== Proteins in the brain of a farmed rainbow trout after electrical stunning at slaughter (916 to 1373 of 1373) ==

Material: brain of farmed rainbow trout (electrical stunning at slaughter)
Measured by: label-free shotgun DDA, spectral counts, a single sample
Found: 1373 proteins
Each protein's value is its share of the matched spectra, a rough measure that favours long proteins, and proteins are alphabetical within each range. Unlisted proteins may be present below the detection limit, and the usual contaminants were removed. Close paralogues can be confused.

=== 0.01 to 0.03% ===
A0A8C7DRR8 (Isocitrate dehydrogenase); A0A8C7F0A6 (Cytochrome c oxidase subunit 5B2); A0A8C7FXH5 (Prostaglandin E synthase 3b (cytosolic)); A0A8C7G600 (Glycerol-3-phosphate dehydrogenase); A0A8C7G8G0 (Serpin peptidase inhibitor, clade G (C1 inhibitor), member 1); A0A8C7GLE3 (Plexin A1a); A0A8C7HJP2 (NADH:ubiquinone oxidoreductase subunit C2); A0A8C7I5J5 (Si:dkey-191g9.5); A0A8C7ID88 (Non-specific serine/threonine protein kinase); A0A8C7JMC0 (Exportin 1); A0A8C7K012 (CDGSH iron sulfur domain 1).
A0A8C7KK45 (Dynein, cytoplasmic 1, intermediate chain 1); A0A8C7KKC3 (Fumarylacetoacetase); A0A8C7KX54 (Solute carrier family 25 member 20); A0A8C7LR40 (Density-regulated protein); A0A8C7LU52 (ATPase H+ transporting accessory protein 1a); A0A8C7M6R4 (Arf-GAP domain-containing protein); A0A8C7MJ51 (NAC-A/B domain-containing protein); A0A8C7NEW9 (Profilin); A0A8C7NJC3 (DUF4596 domain-containing protein); A0A8C7NK04 (Immunoglobulin heavy constant mu); A0A8C7NKF9 (Ig-like domain-containing protein).
A0A8C7P0H2 (Ca2+-dependent activator protein for secretion a); A0A8C7PHB0 (Si:dkeyp-77h1.4); A0A8C7PS28 (Carbonic anhydrase); A0A8C7PY94 (N-acetyl-D-glucosamine kinase); A0A8C7QPX5 (Microtubule-associated protein); A0A8C7QUB1 (A kinase (PRKA) anchor protein 12b); A0A8C7R5R5 (Protein phosphatase 1 regulatory subunit 9A-like A); A0A8C7R7F3 (Tubulin alpha chain); A0A8C7R927 (Carnosine dipeptidase 2); A0A8C7RJ11 (Complement C3-like); A0A8C7RJQ6 (Nucleoside diphosphate kinase).
A0A8C7RZ28 (Fatty acid synthase); A0A8C7RZ96 (MAP6 domain containing 1); A0A8C7SBW6 (Protein bassoon); A0A8C7SHP5 (Immunoglobulin superfamily, member 8); A0A8C7SI93 (Myosin ID); A0A8C7SS79 (Eukaryotic translation elongation factor 1 delta b (guanine nucleotide exchange protein)); A0A8C7SV96 (PDZ domain-containing protein); A0A8C7T0Z6 (Collagen alpha-3(VI) chain); A0A8C7T1S2 (Butyrophilin subfamily 1 member A1-like); A0A8C7T8N9 (Shootin-1); A0A8C7TAU2 (Microtubule-associated protein).
A0A8C7TCF1 (Microtubule-associated protein); A0A8C7TF39 (Synapsin IIa); A0A8C7TH61 (Protein tyrosine phosphatase receptor type Na); A0A8C7TV78 (Neurofascin homolog (chicken) a); A0A8C7TVJ6 (Microtubule-associated protein); A0A8C7TYK8 (Caldesmon 1b); A0A8C7U0D7 (Ribosome binding protein 1a); A0A8C7UB81 (Acetyl-CoA carboxylase); A0A8C7UF74 (Cytoplasmic linker associated protein 2); A0A8C7UIU6 (MFS domain-containing protein); A0A8C7UK70 (Phosphatidylinositol-3,4-bisphosphate 4-phosphatase).
A0A8C7UM72 (Aconitate hydratase, mitochondrial); A0A8C7URR5 (Heterogeneous nuclear ribonucleoprotein L); A0A8C7UU52 (Nucleoprotein TPR); A0A8C7UWR7 (Coiled-coil-helix-coiled-coil-helix domain containing 6b); A0A8C7V6I2 (Spectrin beta chain); A0A8C7VY37 (Sushi, von Willebrand factor type A, EGF and pentraxin domain-containing protein 1); A0A8C7W824 (Microtubule-actin cross-linking factor 1); A0A8C7WAX3 (MARCKS-like 1b); A0A8C7WFH3 (DRBM domain-containing protein); A0A8C8FLC3 (40S ribosomal protein S21); A0A8C8LMQ9 (Microtubule-associated protein).
A0A8K9UE70 (Plastin-3); A0A8K9UHN5 (IQ motif and Sec7 domain ArfGEF 3a); A0A8K9UIR5 (Glutamate receptor, ionotropic, delta 2 (Grid2) interacting protein, a); A0A8K9UZZ1 (Neurobeachin a); A0A8K9V2I4 (Coiled-coil domain containing 136b); A0A8K9WPV8 (Syntaxin binding protein 1a); A0A8K9WY97 (Visinin-like protein 1); A0A8K9Y0J9 (Prune exopolyphosphatase); A0A8L0DW20 (APC membrane recruitment protein 2); aacs (Acetoacetyl-CoA synthetase); acad9 (Acyl-CoA dehydrogenase family member 9).
ACSF2 (Medium-chain acyl-CoA ligase ACSF2, mitochondrial-like); AK2 (Adenylate kinase 2, mitochondrial); APIP (Methylthioribulose-1-phosphate dehydratase); ARPP19 (cAMP-regulated phosphoprotein 19a); ATG7 (Ubiquitin-like modifier-activating enzyme ATG7); ATP1A1 (Sodium/potassium-transporting ATPase subunit alpha); ATP5F1A (ATP synthase subunit alpha); bcap31 (Endoplasmic reticulum transmembrane protein); blvra (Biliverdin reductase A); capn4 (Calpain small subunit 1-like); Cfbf2 (Complement factor Bf-2).
cfh (Complement factor H); CIAPIN1 (Anamorsin); clip2 (CAP-GLY domain containing linker protein 2); COL2A1 (Collagen alpha-1(II) chain); COMTD1 (Catechol-O-methyltransferase domain containing 1); COX7A2 (Cytochrome c oxidase subunit 7A2); COX7A2L (Cytochrome c oxidase subunit 7A-related protein, mitochondrial); CSTEINMANNI_LOCUS1764771 (Nop domain-containing protein); CSTEINMANNI_LOCUS1765626 (Long-chain-fatty-acid--CoA ligase); CSTEINMANNI_LOCUS3226333 (AAA domain-containing protein); CSTEINMANNI_LOCUS4562439 (FABP domain-containing protein).
CSTEINMANNI_LOCUS4741944 (Heat shock cognate 71 kDa protein); DIRAS2 (DIRAS family GTPase 2); dis3l2 (DIS3-like exonuclease 2); dlat (Acetyltransferase component of pyruvate dehydrogenase complex); DPYSL2 (Dihydropyrimidinase-related protein 2); DYNC1I2 (Dynein cytoplasmic 1 intermediate chain 2); ECI1 (Enoyl-CoA delta isomerase 1, mitochondrial); EIF3D (Eukaryotic translation initiation factor 3 subunit D); EIF3F (Eukaryotic translation initiation factor 3 subunit F); EIF3G (Eukaryotic translation initiation factor 3 subunit G); EIF3J (Eukaryotic translation initiation factor 3 subunit J).
EIF3L (Eukaryotic translation initiation factor 3 subunit L); fabp3 (Fatty acid-binding protein, heart); FARP1 (FERM, ARHGEF and pleckstrin domain-containing protein 1-like); GCA (Grancalcin); GMPR (GMP reductase); gpx1 (Glutathione peroxidase); GSK3B (Glycogen synthase kinase-3 beta); GSONMT00000260001 (Gelsolin); GSONMT00000516001 (SH3 domain-containing protein); GSONMT00001673001 (Uncharacterized protein); GSONMT00001957001 (6-phosphogluconolactonase).
GSONMT00002098001 (Membrane protein, palmitoylated 2b (MAGUK p55 subfamily member 2)); GSONMT00002748001 (WD_REPEATS_REGION domain-containing protein); GSONMT00002921001 (Protein NDRG3); GSONMT00003160001 (Ermin); GSONMT00003628001 (CULLIN_2 domain-containing protein); GSONMT00003807001 (Alpha-synuclein); GSONMT00005314001 (Coiled-coil-helix-coiled-coil-helix domain-containing protein 2); GSONMT00005883001 (Structural maintenance of chromosomes protein); GSONMT00006083001 (Glutathione S-transferase); GSONMT00006716001 (Voltage-dependent anion-selective channel protein 2); GSONMT00006719001 (Arf-GAP domain-containing protein).
GSONMT00006998001 (Basigin); GSONMT00008272001 (Stathmin); GSONMT00009390001 (N-alpha-acetyltransferase 15, NatA auxiliary subunit); GSONMT00009954001 (Protein arginine N-methyltransferase 5); GSONMT00010165001 (RRM domain-containing protein); GSONMT00011008001 (Phosphomevalonate kinase); GSONMT00011154001 (Fibrillarin); GSONMT00011776001 (COP9 signalosome complex subunit 3); GSONMT00012070001 (CRAL-TRIO domain-containing protein); GSONMT00012202001 (Glutathione S-transferase kappa); GSONMT00013015001 (Peptidylprolyl isomerase).
GSONMT00014838001 (PHB domain-containing protein); GSONMT00015038001 (Far upstream element (FUSE) binding protein 1); GSONMT00015677001 (Serine/arginine-rich splicing factor 5-like); GSONMT00015941001 (Reticulon); GSONMT00016011001 (CAP-Gly domain-containing linker protein 1-like); GSONMT00016273001 (WD repeat-containing protein 44); GSONMT00017102001 (Apolipoprotein A-II); GSONMT00017151001 (Glycoprotein M6Aa); GSONMT00017511001 (Heterogeneous nuclear ribonucleoprotein A1); GSONMT00018287001 (Lumican); GSONMT00018926001 (High mobility group protein B2).
GSONMT00018936001 (Peptidyl-prolyl cis-trans isomerase); GSONMT00019198001 (Dynamin-1-like protein); GSONMT00019404001 (FHA domain-containing protein); GSONMT00019933001 (NADH dehydrogenase [ubiquinone] 1 alpha subcomplex subunit 10, mitochondrial); GSONMT00020083001 (S-phase kinase-associated protein 1); GSONMT00020500001 (NADH dehydrogenase [ubiquinone] iron-sulfur protein 6, mitochondrial); GSONMT00020507001 (ATP-binding cassette sub-family F member 1); GSONMT00020674001 (Adaptor protein, phosphotyrosine interaction, PH domain and leucine zipper containing 2); GSONMT00020963001 (Sterile alpha and TIR motif-containing protein 1); GSONMT00021082001 (Lysozyme); GSONMT00021680001 (RNA-binding protein EWS-like).
GSONMT00021826001 (Tricarboxylate transport protein, mitochondrial); GSONMT00023216001 (3-phosphoinositide-dependent protein kinase 1); GSONMT00023359001 (Sulfotransferase); GSONMT00024063001 (Cell division control protein 42 homolog); GSONMT00024200001 (RNA-binding protein 4); GSONMT00024574001 (Pre-mRNA-processing factor 19); GSONMT00025801001 (Mitochondrial fission factor); GSONMT00026027001 (RNA helicase); GSONMT00026648001 (Acylamino-acid-releasing enzyme); GSONMT00027161001 (Vacuolar protein sorting-associated protein 26B); GSONMT00027181001 (Microtubule-associated protein 6b).
GSONMT00027606001 (Aldehyde dehydrogenase 16 family, member A1); GSONMT00028010001 (Coatomer subunit beta'); GSONMT00028273001 (Geranylgeranyl transferase type-2 subunit alpha); GSONMT00028350001 (Fibrillar collagen NC1 domain-containing protein); GSONMT00028499001 (NADH dehydrogenase [ubiquinone] 1 beta subcomplex subunit 6); GSONMT00028630001 (Heterogeneous nuclear ribonucleoprotein K); GSONMT00029458001 (SH3-domain GRB2-like 1b); GSONMT00029679001 (Ganglioside-induced differentiation-associated protein 1-like 1); GSONMT00030349001 (Abl interactor 2); GSONMT00030575001 (Amyloid beta precursor like protein 1); GSONMT00031157001 (Rho guanine nucleotide exchange factor 2).
GSONMT00031175001 (PWWP domain-containing protein); GSONMT00032136001 (Chaperonin 10); GSONMT00032780001 (ADP-ribosylation factor GTPase-activating protein 1); GSONMT00033346001 (Arp2/3 complex 34 kDa subunit); GSONMT00033603001 (Nucleolysin TIA-1); GSONMT00034123001 (COesterase domain-containing protein); GSONMT00034197001 (Protein SEC13 homolog); GSONMT00034552001 (AHA1, activator of heat shock protein ATPase homolog 1a); GSONMT00034623001 (Paralemmin-1); GSONMT00035675001 (RNA helicase); GSONMT00035818001 (Cytochrome c oxidase subunit).
GSONMT00035819001 (MFS domain-containing protein); GSONMT00036121001 (Secretory carrier-associated membrane protein); GSONMT00036127001 (40S ribosomal protein S27); GSONMT00036505001 (ADP-ribosylation factor); GSONMT00036700001 (Serine and arginine rich splicing factor 5b); GSONMT00037441001 (AB hydrolase-1 domain-containing protein); GSONMT00038129001 (RuvB-like helicase); GSONMT00038464001 (Calcium-binding mitochondrial carrier protein SCaMC-1); GSONMT00038734001 (Neuronal pentraxin-1); GSONMT00038774001 (Proteasome subunit beta); GSONMT00038775001 (PIPK domain-containing protein).
GSONMT00039658001 (NADH dehydrogenase [ubiquinone] 1 alpha subcomplex subunit 6); GSONMT00040299001 (Eukaryotic translation initiation factor 4 gamma 1-like); GSONMT00040482001 (Ubiquitin-like modifier-activating enzyme 5); GSONMT00040639001 (Syntaxin-12); GSONMT00041387001 (AP-2 complex subunit sigma); GSONMT00043483001 (Phosphatidate cytidylyltransferase); GSONMT00043487001 (Band 7 domain-containing protein); GSONMT00043740001 (Zinc finger protein 79-like); GSONMT00044326001 (Solute carrier family 3 member 2b); GSONMT00044559001 (TIP41-like protein); GSONMT00044920001 (Contactin 2).
GSONMT00045862001 (C-factor); GSONMT00045891001 (Capping protein regulator and myosin 1 linker 2); GSONMT00046254001 (RNA-binding protein 45); GSONMT00047359001 (MFS domain-containing protein); GSONMT00047910001 (IST1 homolog); GSONMT00048218001 (NADH dehydrogenase [ubiquinone] 1 alpha subcomplex subunit 2); GSONMT00048226001 (Rab proteins geranylgeranyltransferase component A); GSONMT00048379001 (Mitochondrial import receptor subunit TOM22 homolog); GSONMT00048550001 (Leukocyte elastase inhibitor); GSONMT00049793001 (Plectin/eS10 N-terminal domain-containing protein); GSONMT00049873001 (Protein kinase, interferon-inducible double stranded RNA dependent activator).
GSONMT00049923001 (Ubiquitin carboxyl-terminal hydrolase); GSONMT00050048001 (Glucosidase 2 subunit beta); GSONMT00050113001 (Matrin-type domain-containing protein); GSONMT00050396001 (Amyloid-beta A4 protein); GSONMT00050623001 (Synaptotagmin binding, cytoplasmic RNA interacting protein, like); GSONMT00050822001 (Protein phosphatase, Mg2+/Mn2+ dependent, 1G); GSONMT00052191001 (Acid phosphatase); GSONMT00052541001 (Choline kinase beta); GSONMT00052587001 (RNA helicase); GSONMT00052850001 (BH4_2 domain-containing protein); GSONMT00052913001 (Ubiquilin 4).
GSONMT00052922001 (Rapunzel 5); GSONMT00053145001 (Chloride intracellular channel protein); GSONMT00054453001 (Dolichyl-diphosphooligosaccharide--protein glycosyltransferase subunit 2); GSONMT00054531001 (Transporter); GSONMT00055309001 (TAR DNA-binding protein 43); GSONMT00055646001 (40S ribosomal protein S7); GSONMT00056218001 (Actin-related protein 3); GSONMT00057172001 (Ferritin); GSONMT00057236001 (Lipocln_cytosolic_FA-bd_dom domain-containing protein); GSONMT00057608001 (Uncharacterized protein); GSONMT00057670001 (Galectin).
GSONMT00057817001 (SRCR domain-containing protein); GSONMT00058642001 (Phospholipase A2 activating protein); GSONMT00059526001 (Beta-B1 crystallin); GSONMT00059897001 (Regulator of G-protein signaling 7); GSONMT00059992001 (Hcy-binding domain-containing protein); GSONMT00060967001 (Toll interacting protein); GSONMT00061535001 (Protocadherin 8); GSONMT00062194001 (Ras-related protein Rab-39B-like); GSONMT00062395001 (WW domain binding protein 2); GSONMT00062425001 (Cystatin fetuin-A-type domain-containing protein); GSONMT00062891001 (Protein transport protein SEC23).
GSONMT00063136001 (Protein tyrosine phosphatase, non-receptor type 23, a); GSONMT00063561001 (Ribonucloprotein); GSONMT00063640001 (Isoaspartyl peptidase/L-asparaginase); GSONMT00063830001 (cAMP-dependent protein kinase type I-alpha regulatory subunit); GSONMT00064132001 (NEDD8-activating enzyme E1 regulatory subunit); GSONMT00064269001 (UBA domain-containing protein); GSONMT00064802001 (Protein kinase domain-containing protein); GSONMT00064829001 (Peptidylprolyl isomerase); GSONMT00065265001 (YjeF N-terminal domain-containing protein); GSONMT00065277001 (ATP synthase F1 subunit delta); GSONMT00065552001 (TGc domain-containing protein).
GSONMT00065695001 (Phosphoacetylglucosamine mutase); GSONMT00065729001 (Regulator of microtubule dynamics 3); GSONMT00066701001 (GCS light chain); GSONMT00067050001 (Tubulin folding cofactor B); GSONMT00067052001 (Cleft lip and palate associated transmembrane protein 1); GSONMT00067513001 (WD_REPEATS_REGION domain-containing protein); GSONMT00067678001 (Ubiquitin recognition factor in ER associated degradation 1); GSONMT00068294001 (Limbic system-associated membrane protein); GSONMT00068446001 (Argininosuccinate synthase); GSONMT00068494001 (Carboxylic ester hydrolase); GSONMT00069089001 (Vacuolar protein sorting-associated protein VTA1 homolog).
GSONMT00069299001 (Heterogeneous nuclear ribonucleoprotein D-like); GSONMT00069328001 (40S ribosomal protein S25); GSONMT00069403001 (Peptidylprolyl isomerase); GSONMT00069593001 (Glutamate decarboxylase 1a); GSONMT00069828001 (PDZ domain-containing protein); GSONMT00070133001 (Serine/arginine-rich splicing factor 2); GSONMT00070189001 (Annexin); GSONMT00070268001 (Carboxylic ester hydrolase); GSONMT00070610001 (RNA helicase); GSONMT00070664001 (Exportin-2); GSONMT00071069001 (ELKS/RAB6-interacting/CAST family member 1a).
GSONMT00071207001 (UDP-glucose 4-epimerase); GSONMT00071284001 (V-type proton ATPase subunit F); GSONMT00071879001 (Proteasome 26S subunit, non-ATPase 7); GSONMT00072031001 (60S acidic ribosomal protein P2); GSONMT00072118001 (Hyaluronan/mRNA-binding protein domain-containing protein); GSONMT00072290001 (Serine incorporator 2); GSONMT00072324001 (Non-specific serine/threonine protein kinase); GSONMT00072332001 (GST C-terminal domain-containing protein); GSONMT00072337001 (Tubulin beta chain); GSONMT00072360001 (Protein-L-isoaspartate O-methyltransferase); GSONMT00072632001 (Palmitoyl-protein thioesterase 1).
GSONMT00072936001 (Ras-related protein Rab-1A); GSONMT00072982001 (MPN domain-containing protein); GSONMT00073388001 (Golgi apparatus protein 1); GSONMT00073422001 (Double-stranded RNA-binding protein Staufen homolog 1); GSONMT00073795001 (Programmed cell death protein 4); GSONMT00074319001 (KH domain-containing protein); GSONMT00074748001 (Cysteine-rich protein 2); GSONMT00074929001 (S-adenosylmethionine synthase); GSONMT00075011001 (Leucine-rich repeat-containing protein 57); GSONMT00075019001 (PPM-type phosphatase domain-containing protein); GSONMT00075260001 (Coronin).
GSONMT00075336001 (PH domain-containing protein); GSONMT00075561001 (Vacuolar protein sorting-associated protein 29); GSONMT00075651001 (NADH dehydrogenase [ubiquinone] 1 alpha subcomplex subunit 11); GSONMT00075708001 (Cystathionine gamma-lyase); GSONMT00075826001 (Ubiquitin carboxyl-terminal hydrolase); GSONMT00076138001 (Prefoldin subunit 5); GSONMT00076503001 (Laminin subunit alpha-4); GSONMT00077111001 (IgLON family member 5); GSONMT00077156001 (Contactin-associated protein-like 2); GSONMT00077547001 (Opioid binding protein/cell adhesion molecule-like); GSONMT00077549001 (Neurotrimin).
GSONMT00077567001 (Hypoxia up-regulated 1); GSONMT00077665001 (PKS_ER domain-containing protein); GSONMT00077709001 (UBX domain-containing protein); GSONMT00077845001 (HABP4_PAI-RBP1 domain-containing protein); GSONMT00078203001 (Fibronectin type-III domain-containing protein); GSONMT00078710001 (NADH dehydrogenase [ubiquinone] iron-sulfur protein 8, mitochondrial); GSONMT00079143001 (Thioredoxin domain-containing protein); GSONMT00079187001 (40S ribosomal protein S20); GSONMT00079364001 (KIAA1045 RING finger domain-containing protein); GSONMT00079438001 (5'-3' exoribonuclease); GSONMT00079539001 (Carn_acyltransf domain-containing protein).
GSONMT00079827001 (Calcyclin-binding protein); GSONMT00080072001 (Synaptic vesicle glycoprotein 2Bb); GSONMT00080206001 (Spectrin repeat containing, nuclear envelope 1b); GSONMT00080349001 (Dimethylargininase); GSONMT00080833001 (3'(2'),5'-bisphosphate nucleotidase 1); GSONMT00080893001 (Sacchrp_dh_NADP domain-containing protein); GSONMT00081060001 (Thioredoxin-disulfide reductase); GSONMT00081079001 (Aminoacyl-tRNA hydrolase); GSONMT00081340001 (Flotillin); GSONMT00081442001 (Eukaryotic translation initiation factor 4 gamma 3-like); GSONMT00081469001 (Rap-GAP domain-containing protein).
GSONMT00082772001 (Annexin); hnrnpa1a (Heterogeneous nuclear ribonucleoprotein A1); hspa12a (Heat shock protein family A (Hsp70) member 12A); IF33 (Eukaryotic translation initiation factor 3 subunit H); LLGL1 (Lethal(2) giant larvae protein homolog 1-like); LOC106560764 (Diacylglycerol kinase); LOC106577180 (Galectin); LOC106610576 (Thioredoxin); LOC109864527 (Stress-70 protein, mitochondrial); LOC109866484 (Cysteine-rich protein 2); LOC109867205 (Peptidylprolyl isomerase).
LOC109868935 (Large neutral amino acids transporter small subunit 1-like); LOC109869521 (Solute carrier family 12 member 5); LOC109870395 (Dual specificity mitogen-activated protein kinase kinase 6); LOC109871117 (CG057 protein); LOC109872019 (Aspartyl/asparaginyl beta-hydroxylase); LOC109872260 (Catenin delta-2-like); LOC109873178 (ATP synthase subunit); LOC109873357 (Sarcoplasmic/endoplasmic reticulum calcium ATPase 1); LOC109873727 (MAP7 domain-containing protein 2); LOC109874438 (Sodium/calcium exchanger 1-like); LOC109874693 (ATP-dependent 6-phosphofructokinase).
LOC109875979 (Neuroplastin-like); LOC109876841 (N-acylneuraminate cytidylyltransferase); LOC109877273 (Flavin reductase (NADPH)); LOC109878493 (Phosphatidylinositol-3-phosphatase); LOC109879079 (Ninjurin-2-like); LOC109879461 (Myotrophin); LOC109879533 (Elongation factor 2-like); LOC109880556 (Xaa-Pro aminopeptidase 1); LOC109881511 (Pyruvate dehydrogenase E1 component subunit beta); LOC109881571 (Putative aminopeptidase W07G4.4); LOC109882441 (Aspartate aminotransferase).
LOC109882569 (Nectin-1-like); LOC109883178 (General vesicular transport factor p115); LOC109883239 (Succinyl-CoA:3-ketoacid-coenzyme A transferase); LOC109883530 (Caveolae-associated protein 2); LOC109885106 (Alpha-ketoglutarate-dependent dioxygenase FTO); LOC109885917 (Alpha-actinin-1); LOC109887216 (Synaptic vesicle glycoprotein 2A-like); LOC109887871 (Retinal dehydrogenase 2); LOC109888854 (Protein piccolo); LOC109889314 (Copine-2); LOC109890277 (Transketolase-like).
LOC109891191 (Anion exchange protein); LOC109892806 (Cell surface glycoprotein MUC18); LOC109894283 (Cysteine-rich protein 2-like); LOC109895569 (Bifunctional glutamate/proline--tRNA ligase); LOC109895894 (AMP deaminase); LOC109897635 (Liprin-alpha-3-like); LOC109897709 (Apoptosis inhibitor 5); LOC109899212 (Protein disulfide-isomerase A4); LOC109899597 (Thioredoxin-dependent peroxide reductase, mitochondrial-like); LOC109902421 (Epidermal growth factor receptor substrate 15-like 1); LOC109905459 (Flavin reductase (NADPH)-like).
LOC109908608 (Glutamate receptor); LOC110486226 (Vesicle amine transport 1); LOC110487784 (Heat shock protein 4b); LOC110491955 (Myosin light polypeptide 6); LOC110492342 (Charged multivesicular body protein 4b); LOC110494163 (Inositol polyphosphate 1-phosphatase); LOC110498628 (Inorganic diphosphatase); LOC110504879 (V-SNARE coiled-coil homology domain-containing protein); LOC110508340 (Si:ch211-165b10.3); LOC110521483 (Perilipin); LOC110525607 (Synapsin-1).
LOC110533300 (3-monooxygenase/tryptophan 5-monooxygenase activation protein, gamma polypeptide 1); LOC112217742 (Heme-binding protein 2-like); LOC112264301 (Hippocalcin-like protein 1); LOC116352761 (Rho GDP-dissociation inhibitor 2-like); LOC116359661 (Tubulin polymerization-promoting protein family member 3-like); LOC116360009 (39S ribosomal protein L12, mitochondrial-like); LOC118938365 (Guanine nucleotide-binding protein subunit alpha-13); MRC1 (Mannose receptor C-type 1); MYLPF (Myosin light chain, phosphorylatable, fast skeletal muscle a); NDUFA7 (NADH dehydrogenase [ubiquinone] 1 alpha subcomplex subunit 7); ndufb7 (NADH dehydrogenase [ubiquinone] 1 beta subcomplex subunit 7).
nid1 (Nidogen 1); NSF (Vesicle-fusing ATPase); osbpl8 (Oxysterol-binding protein); PAFAH1B3 (Platelet-activating factor acetylhydrolase IB subunit gamma-like); PAM (Peptidylglycine alpha-amidating monooxygenase); phb2a (PHB domain-containing protein); POLR2B (DNA-directed RNA polymerase subunit beta); ppp5c (Serine/threonine-protein phosphatase); PROSC (Pyridoxal phosphate homeostasis protein); PSPC1 (Paraspeckle component 1-like); ptgesl (Prostaglandin E synthase 2).
RAB3C (RAB3C, member RAS oncogene family); RAP2B (Small monomeric GTPase); rbp1 (Retinol-binding protein 1); rl17 (60S ribosomal protein L17); RPL5 (60S ribosomal protein L5); rtn3 (Reticulon); s10i (Protein S100); septin2 (Septin); SIRT2 (NAD-dependent protein deacetylase); SLC20A2 (Phosphate transporter); slc27a4 (Solute carrier family 27 member 4).
TLN2 (Talin 2); TOMM70 (Mitochondrial import receptor subunit TOM70); UQCRFS1 (Cytochrome b-c1 complex subunit Rieske, mitochondrial); vapa (VAMP (vesicle-associated membrane protein)-associated protein A); WDR1 (WD repeat-containing protein 1-like); ZADH2 (Zinc binding alcohol dehydrogenase domain containing 2); zgc:63587 (Zgc:63587).